# CELE_F25B4.5 (Pre-mRNA-processing factor 39), Caenorhabditis elegans

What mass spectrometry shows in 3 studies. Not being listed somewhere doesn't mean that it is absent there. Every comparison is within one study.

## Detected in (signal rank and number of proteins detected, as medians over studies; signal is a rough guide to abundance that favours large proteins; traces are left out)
  dauer larva	#1900 of 3100 (1 study)
  young adult	#3300 of 5200 (2 studies, 3200 to 3500)

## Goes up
  cisplatin (300 ug/ml, 6 h) vs untreated, in sek-1 mutants, in 1-day-old adult Caenorhabditis elegans sek-1 mutant worms: 1.4x (n=4)